# RAC3, Ras-related C3 botulinum toxin substrate 3 in Homo sapiens [P60763]

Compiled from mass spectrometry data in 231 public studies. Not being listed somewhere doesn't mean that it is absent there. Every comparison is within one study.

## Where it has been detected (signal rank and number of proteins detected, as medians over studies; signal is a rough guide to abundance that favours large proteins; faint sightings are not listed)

mobilized peripheral blood CD34+ cells | #92 of 8300 (1 study)
leukemic stem/progenitor cells | #100 of 7800 (1 study)
brain organoids (Homo sapiens with Oropouche virus) | #230 of 5200 (1 study)
temporal lobe | #220 of 3800 (1 study)
head and neck squamous cell carcinoma tumor | #480 of 9200 (1 study)
LPS141 cells | #430 of 6600 (1 study)
occipital cortex | #330 of 3800 (1 study)
lymphoma cell lines | #540 of 9100 (1 study)
tonsil | #290 of 2200 (1 study)
NCI-H2030 cells | #510 of 6200 (1 study)
medulla oblongata | #350 of 2900 (1 study)
parietal cortex | #410 of 3700 (1 study)
CHP-212 cells | #310 of 1900 (1 study)
semen | #320 of 1800 (1 study)
adrenal gland | #470 of 3600 (1 study)
ovary | #370 of 2300 (1 study)
anus | #420 of 2600 (1 study)
endometrium | #530 of 4000 (1 study)
seminal vesicle | #370 of 1800 (1 study)
appendix | #400 of 2000 (1 study)
differentiated neural progenitor cells | #700 of 5900 (1 study)
thyroid | #430 of 2200 (1 study)
umbilical vein endothelial cells | #720 of 6200 (2 studies, 300 to 1100)
melanoma | #720 of 4800 (1 study)
KCNR cells | #1000 of 8700 (1 study)
brain | #740 of 4700 (3 studies, 180 to 2000)
MAST109 cells | #1000 of 8700 (1 study)
seminal plasma | #320 of 780 (1 study)
Mast97 cells | #1100 of 8700 (1 study)
placenta | #650 of 2500 (1 study)
hair shaft | #270 of 440 (1 study)
temporal cortex | #1000 of 5300 (1 study)
medulloblastoma | #1300 of 7700 (2 studies, 990 to 1700)
thoracic aorta | #1400 of 6800 (1 study)
iPSC-derived neurons | #1400 of 6800 (4 studies, 980 to 2700)
iPSC-derived midbrain dopaminergic neurons | #1400 of 6800 (2 studies, 1300 to 1500)
HEK293 Flp-In cells | #1600 of 8400 (1 study)
MEG-01 cells | #1600 of 7300 (2 studies, 730 to 2600)
iPSC-derived cardiomyocytes | #1800 of 8800 (2 studies, 730 to 2900)
substantia nigra | #1400 of 5200 (1 study)
D283 Med cells | #2000 of 9600 (1 study)
diffuse intrinsic pontine glioma cells | #1100 of 2600 (1 study)
prostate cancer cells | #2000 of 8400 (2 studies, 1200 to 2700)
induced pluripotent stem cells | #1900 of 7900 (5 studies, 1500 to 6500)
CHME3 cells | #1300 of 3800 (1 study)
cortical plate | #1100 of 2600 (1 study)
cerebral cortex | #1500 of 4700 (2 studies, 1300 to 1700)
ACH-3P cells | #1200 of 2600 (1 study)
IMR-90 cells | #2000 of 7500 (1 study)
frontal cortex | #1500 of 4100 (3 studies, 230 to 2800)
entorhinal cortex | #1800 of 4800 (1 study)
SU-DIPGXIII cells | #1400 of 2600 (1 study)
perirhinal cortex | #1900 of 4900 (1 study)
lentoid bodies | #2600 of 8700 (1 study)
breast tumor | #1400 of 2700 (2 studies, 350 to 2500)
MCF7-TR cells | #1600 of 3100 (1 study)
SK-N-BE(2)-C cells | #2000 of 4700 (1 study)
primary hepatocytes | #2100 of 5400 (2 studies, 1100 to 3100)
liver | #2400 of 6600 (4 studies, 760 to 4300)
ventricular zone | #1500 of 2600 (1 study)
HEK293 cells | #2500 of 7100 (23 studies, middle half 1500 to 3200)
BE(2)-C cells | #2600 of 7400 (1 study)
sperm | #2200 of 5300 (2 studies, 450 to 4000)
OCI cells | #1600 of 2600 (1 study)
PSN1 cells | #2900 of 8900 (1 study)
pancreatic cancer cells | #2000 of 4000 (1 study)
prostate | #2200 of 4700 (2 studies, 460 to 3900)
T-REx-293 cells | #3000 of 8900 (1 study)
HEK293T cells | #2600 of 6300 (16 studies, middle half 2100 to 3100)
brain microvascular endothelial cells | #2600 of 6500 (2 studies, 2100 to 3100)
iPSC-derived astrocytes | #2700 of 6900 (3 studies, 1900 to 3600)
Merkel cell carcinoma xenograft tumor (Homo sapiens with Mus musculus) | #3400 of 11000 (1 study)
induced neurons | #2300 of 4600 (4 studies, 1600 to 4000)
EGI-1 cells | #2600 of 5800 (1 study)
cortical organoids | #2600 of 5500 (2 studies, 2300 to 2800)
SH-SY5Y cells | #3000 of 7300 (12 studies, middle half 1500 to 3900)
breast | #2300 of 4200 (2 studies, 80 to 4500)
iPSC-derived midbrain progenitor cells | #2900 of 6700 (1 study)
neutrophils | #2000 of 3000 (1 study)
SaOS-2 cells | #3000 of 7000 (1 study)
Ramos cells | #3000 of 6800 (1 study)
iPSC-derived dopaminergic neurons | #3400 of 8800 (1 study)
iPSC-derived cortical neurons | #2700 of 5500 (2 studies)
neural stem cells | #3400 of 8400 (2 studies, 2200 to 4600)
HEL cells | #2800 of 5500 (1 study)
hepatocyte-like cells | #2200 of 3300 (1 study)
hippocampus | #2700 of 4700 (2 studies, 2600 to 2800)
neuroblastoma cells | #2400 of 3800 (1 study)
neural progenitor cells | #3400 of 7500 (2 studies, 3200 to 3600)
premotor cortex | #2400 of 3700 (1 study)
CA1 region of hippocampus | #2900 of 5300 (1 study)
HCT116 cells | #3400 of 7200 (7 studies, 180 to 5000)
Huh7 cells | #3800 of 9000 (4 studies, 2000 to 4200)
SK-N-BE(2) cells (Homo sapiens with Human alphaherpesvirus 3) | #3000 of 5600 (1 study)
SK-N-BE(2) cells | #3000 of 5600 (1 study)
glioma stem cells | #3400 of 7000 (1 study)
prefrontal cortex | #3800 of 8500 (1 study)
pluripotent stem cell-derived neurons | #2600 of 4100 (1 study)
LP-1 cells | #3800 of 8100 (1 study)
THP-1 cells | #3400 of 6400 (1 study)
Huh1 cells | #3200 of 5900 (2 studies, 2100 to 4400)
cerebral organoids | #3700 of 7200 (4 studies, 1900 to 4300)
articular chondrocytes | #3700 of 7200 (1 study)
ovarian tumor | #4100 of 8900 (1 study)
Flp-In 293 cells | #3800 of 7700 (1 study)
skin fibroblasts | #3800 of 7300 (2 studies)
aortic smooth muscle cells | #3200 of 5300 (1 study)
BT-474 cells | #4000 of 8000 (2 studies, 2400 to 5600)
T47D cells | #3500 of 5900 (1 study)
midbrain organoids | #3600 of 6300 (1 study)
MV4-11 cells | #4100 of 8100 (2 studies, 2300 to 6000)
PEO1 cells | #3600 of 6300 (1 study)
OV231 cells | #3900 of 7200 (1 study)
A549-ACE2 cells (Homo sapiens with Severe acute respiratory syndrome coronavirus 2) | #3400 of 5200 (1 study)
LNCaP cells | #4100 of 7700 (2 studies, 2600 to 5600)
Caco-2 cells (Homo sapiens with Severe acute respiratory syndrome coronavirus 2) | #3300 of 4900 (1 study)
A549-ACE2 cells | #3500 of 5100 (1 study)
colon organoids | #4200 of 7500 (1 study)
HEK293T cells (Homo sapiens with Severe acute respiratory syndrome coronavirus 2) | #3500 of 5200 (1 study)
OV81.2 cells | #4200 of 7200 (1 study)
HL-60 cells | #3700 of 5500 (2 studies, 3400 to 3900)
OVCAR-3 cells | #4600 of 8700 (2 studies, 4200 to 4900)
K562 cells | #4400 of 7700 (3 studies, 480 to 4600)
MCF7 cells | #4300 of 7200 (5 studies, 1800 to 5200)
VCaP cells | #4300 of 7100 (1 study)
RKO cells | #4300 of 7300 (1 study)
trophectoderm-like cells | #4800 of 8600 (1 study)
MEL202 R625G-DEG cells | #4600 of 7900 (1 study)
pericytes | #4100 of 6500 (1 study)
Ishikawa cells | #4300 of 6800 (1 study)
Jurkat cells | #4600 of 8000 (2 studies, 3100 to 6200)
NCI-H660 cells | #5100 of 9500 (1 study)
MD55A3 cells | #4600 of 7700 (1 study)
lung adenocarcinoma cells | #4500 of 7100 (2 studies, 3300 to 5700)
white matter | #4500 of 6900 (1 study)
PC-3 cells | #4700 of 7600 (3 studies, 3800 to 6000)
1321N1 cells | #5600 of 11000 (1 study)
A549 cells | #4900 of 8100 (3 studies, 4000 to 5000)
glioblastoma | #5000 of 8300 (2 studies, 3200 to 6700)
embryonic stem cells | #4700 of 6900 (1 study)
HMy2.C1R cells | #5000 of 7700 (1 study)
pancreatic neuroendocrine neoplasm | #4800 of 7000 (1 study)
PANC-1 cells | #4900 of 7200 (2 studies, 4400 to 5400)
SK-MEL-28 cells | #6200 of 11000 (1 study)
LS180 cells | #6400 of 11000 (1 study)
A549 cells (Homo sapiens with Influenza A virus) | #5900 of 8600 (1 study)

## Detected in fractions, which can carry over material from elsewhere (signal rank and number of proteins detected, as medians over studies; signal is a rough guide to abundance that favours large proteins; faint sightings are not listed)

NCCIT cells, membranes | #330 of 3400 (1 study)
HEK293F cells, cytoplasm | #470 of 5700 (1 study)
lung, extracellular vesicles | #360 of 1800 (1 study)
HEK293T cells, mitochondria | #540 of 2700 (1 study)
iPSC-derived motor neurons, synaptosomes | #700 of 3300 (1 study)
HEK293T cells, lysosomes | #670 of 2700 (1 study)
HEK293F cells, nucleus | #1000 of 5100 (1 study)
LAPC-4 cells, extracellular vesicles | #1200 of 5600 (1 study)
kidney organoids, extracellular matrix | #1000 of 3500 (1 study)
A549 cells, late endosomes (Homo sapiens with Influenza A virus) | #1500 of 7200 (1 study)
NGP cells, plasma membrane | #1400 of 5500 (1 study)
A549 cells, early endosomes (Homo sapiens with Influenza A virus) | #1800 of 7400 (1 study)
IMR-90 cells, soluble fraction | #2000 of 7100 (1 study)

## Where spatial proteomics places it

actin cytoskeleton | HEK293 cells

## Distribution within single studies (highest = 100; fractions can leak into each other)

SK-BR-3 cells 100, LCC2 cells 96, MCF7 cells 82, HCC1187 cells 66, down to HCC1937 cells 30
DND-41 cells 100, 697 cells 98, PEER cells 76, A3 cells 70, down to CCRF-SB cells 9
stromal vascular fraction 100, white adipose tissue 47
Huh7 cells 100, Hep3B cells 95, HuH-1 cells 83, SNU-387 cells 77, down to HepG2 cells 31

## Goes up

22Rv1 prostate cancer cells vs benign RWPE-1 cells, both in MEM [human 22Rv1 prostate cancer cells vs human RWPE-1 benign prostate epithelial cells]: 2.1-fold (n=3)
triple-negative breast tumor vs matched adjacent non-tumor tissue [surgically resected breast tissue from patients with triple-negative breast cancer]: 2.7-fold (n=9)
cortical organoids (IDMA medium) vs undifferentiated iPSCs [10-week cortical organoids differentiated from human induced pluripotent stem cells vs human induced pluripotent stem cells (UCLiOO017-A-1 line)]: quantified only in IDMA organoid (n=3)
cortical organoids (BrainPhys medium) vs undifferentiated iPSCs [10-week cortical organoids differentiated from human induced pluripotent stem cells vs human induced pluripotent stem cells (UCLiOO017-A-1 line)]: quantified only in BrainPhys organoid (n=3)
14 days of differentiation (PBS) vs undifferentiated [human neural stem cells differentiated in culture for 14 days vs human neural stem cells in culture]: 2.2-fold (n=3)
TSPAN2 overexpression vs CD63 overexpression [extracellular vesicles from human HEK-293T cells]: 1.5-fold (n=3)
MG132 vs DMSO in complete medium [human HEK293T cells]: 1.7-fold (n=4)
MLN4924 vs DMSO in complete medium [human HEK293T cells]: 1.6-fold (n=4)
MG132 vs DMSO in cysteine-free medium [human HEK293T cells]: 2.9-fold (n=4)
MLN4924 vs DMSO in cysteine-free medium [human HEK293T cells]: 2.6-fold (n=4)
diclofenac vs DMSO vehicle [human HepG2 hepatoma cells]: 2.4-fold (n=3)
Ngn2-induced neurons (18 days) vs hiPSCs [human hiPSC-derived Ngn2-induced neurons vs human hiPSCs]: 10-fold (n=2)
day 40 neurons vs undifferentiated iPSCs [human iPSC-derived NGN2-induced glial-free excitatory neurons (igNeurons) differentiated from iPSCs]: 3.9-fold (n=3)
day 17 of differentiation vs day 0 [human induced pluripotent stem cells differentiated into keratinocytes in culture]: 2.1-fold (n=5)
day 7 of neuronal differentiation vs undifferentiated iPSCs [human KOLF2.1J iPSCs differentiated into neurons in culture]: 1.8-fold (n=5)
day 10 of neuronal differentiation vs undifferentiated iPSCs [human KOLF2.1J iPSCs differentiated into neurons in culture]: 2.8-fold (n=5)
day 14 of neuronal differentiation vs undifferentiated iPSCs [human KOLF2.1J iPSCs differentiated into neurons in culture]: 4.2-fold (n=5)
day 21 of neuronal differentiation vs undifferentiated iPSCs [human KOLF2.1J iPSCs differentiated into neurons in culture]: 5.7-fold (n=5)
day 28 of neuronal differentiation vs undifferentiated iPSCs [human KOLF2.1J iPSCs differentiated into neurons in culture]: 7.2-fold (n=5)
day 7 of differentiation vs day 0 iPSCs [human Ff-I01 iPSCs differentiated into hepatocyte-like cells in 2D culture]: 1.4-fold (n=3)
day 9 of differentiation vs day 0 iPSCs [human Ff-I01 iPSCs differentiated into hepatocyte-like cells in 2D culture]: 1.8-fold (n=3)
day 11 of differentiation vs day 0 iPSCs [human Ff-I01 iPSCs differentiated into hepatocyte-like cells in 2D culture]: 2.2-fold (n=3)
day 13 of differentiation vs day 0 iPSCs [human Ff-I01 iPSCs differentiated into hepatocyte-like cells in 2D culture]: 2.6-fold (n=3)
day 17 of differentiation vs day 0 iPSCs [human Ff-I01 iPSCs differentiated into hepatocyte-like cells in 2D culture]: 1.9-fold (n=2)
LNCaP prostate cancer cells vs benign RWPE-1 cells, both in MEM [human LNCaP prostate cancer cells vs human RWPE-1 benign prostate epithelial cells]: 2.7-fold (n=3)
day 15 of differentiation vs day 0, wild type [human LUHMES cells differentiated towards neurons in culture]: 2.8-fold (n=3)
3D neurosphere culture vs 2D monolayer culture [iPSC-derived neural stem cells from human donors]: 1.7-fold (n=5)
SW620 vs SW480 cells [human SW620 colorectal adenocarcinoma cells vs human SW480 colorectal adenocarcinoma cells]: 1.5-fold (n=3)
1 nM R1881 for 14 h vs DMSO [human VCaP prostate cancer cells after 2 days in hormone-deprived medium]: 1.5-fold (n=3)
aging vs control [human WI-38 fibroblast cells]: 1.9-fold

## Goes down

covalent PIN1 inhibitor CL71 vs DMSO [cultured human cells]: 1.4-fold (n=2)
5 µM FRB44 vs untreated [patient-derived GNS166 glioma stem cells cultured as adherent neural stem cell cultures]: 2.2-fold (n=4)
5 µM FRB56 vs untreated [patient-derived GNS166 glioma stem cells cultured as adherent neural stem cell cultures]: 2.2-fold (n=4)
dengue virus 2 infection vs mock, in empty-vector control cells [human Huh7.5 hepatoma cells transduced with lentivirus]: 1.8-fold (n=5)
signet ring carcinoma cells vs non-cancerous epithelial cells [laser-microdissected cells from formalin-fixed prostate tissue of a patient with signet ring cell carcinoma]: 4-fold (n=3)
prostratin vs untreated [human U1 promonocytic cells latently infected with HIV-1]: 1.7-fold (n=3)
etoposide-resistant WERI-ETOR vs parental WERI-RB1 [human WERI-RB1 retinoblastoma cells]: 2.7-fold (n=5)

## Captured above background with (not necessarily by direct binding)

BioID2-RPA3 pull-down vs parental cells without bait, untreated [streptavidin pull-downs of biotinylated proteins from human HEK293 Flp-In T-REx cells]: quantified only in RPA3 untreated (n=3)
TOMM22-FLAG pull-down vs empty vector pull-down, both after tBu-PhoX crosslinking [anti-FLAG pull-downs from mitochondria of human HEK293T cells]: quantified only in TOMM22-FLAG crosslinked (n=5)
StcE E447D pull-down vs unenriched lysate [StcE E447D mucin pull-downs from human OVCAR-3 ovarian cancer cell lysate vs human OVCAR-3 ovarian cancer cell lysate]: 20-fold (n=3)

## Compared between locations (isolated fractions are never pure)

isolated cerebral vessels vs bulk cortical tissue [cortical brain tissue of healthy adult humans]: 7.6-fold lower (n=4)
nuclear fraction vs cytoplasmic fraction [Homo sapiens HEK293F cells]: 2-fold lower (n=4)
hiPS cells vs HEK293 cells, both carrying inducible KRAB-dCas9 [Homo sapiens]: 3.3-fold lower (n=3)
low-density vs normal-density neutrophils, both after surgery [Homo sapiens]: 21-fold lower (n=4)
whole adipose tissue vs stromal vascular fraction [Homo sapiens]: 2.1-fold lower (n=7)